Canis lupus MGAM Maltase-glucoamylase

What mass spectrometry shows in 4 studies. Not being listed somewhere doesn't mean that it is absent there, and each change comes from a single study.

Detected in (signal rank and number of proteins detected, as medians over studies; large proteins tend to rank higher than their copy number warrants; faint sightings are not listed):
- blood plasma	no. 91 of 220 (1 study)
- cerebrospinal fluid	no. 220 of 1000 (1 study)
- mammary tumor	no. 420 of 2000 (1 study)

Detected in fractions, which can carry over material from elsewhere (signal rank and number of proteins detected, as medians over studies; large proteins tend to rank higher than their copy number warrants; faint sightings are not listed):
- ileum, mucus	no. 190 of 3100 (1 study)
- cerebrospinal fluid, SEC fraction 5	no. 120 of 1200 (1 study)
- jejunum, mucus	no. 230 of 3500 (1 study)
- cecum, mucus	no. 230 of 2700 (1 study)
- duodenum, mucus	no. 280 of 3300 (1 study)
- proximal colon, mucus	no. 330 of 3200 (1 study)
- distal colon, mucus	no. 410 of 3600 (1 study)

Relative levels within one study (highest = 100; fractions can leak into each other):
- fractions of cerebrospinal fluid: SEC fraction 5 100, whole 32, SEC fraction 4 13, extracellular vesicles 8, down to depleted of abundant proteins 1

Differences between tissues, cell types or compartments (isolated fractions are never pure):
- SEC fraction 3 (EV-enriched) vs intact CSF — pooled cerebrospinal fluid from dogs — 5.7x lower (n=3)
- SEC fraction 3 vs SEC fraction 5 — pooled cerebrospinal fluid from dogs — 14x lower (n=3)